Pseudomonas aeruginosa Lipid/polyisoprenoid-binding YceI-like domain-containing protein (PA4340) [Q9HW61]

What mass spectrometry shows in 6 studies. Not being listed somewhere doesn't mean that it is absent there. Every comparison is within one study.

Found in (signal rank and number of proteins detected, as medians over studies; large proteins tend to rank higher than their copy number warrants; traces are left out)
- cultured cells (Pseudomonas aeruginosa with Pseudomonas phage phiKZ)	#1400 of 3000 (2 studies, 990 to 1800)
- cultured cells	#1800 of 3800 (4 studies, 1500 to 2600)
- cultured cells (Pseudomonas aeruginosa with Pseudomonas phage WCHPA-P1)	#1900 of 3400 (1 study)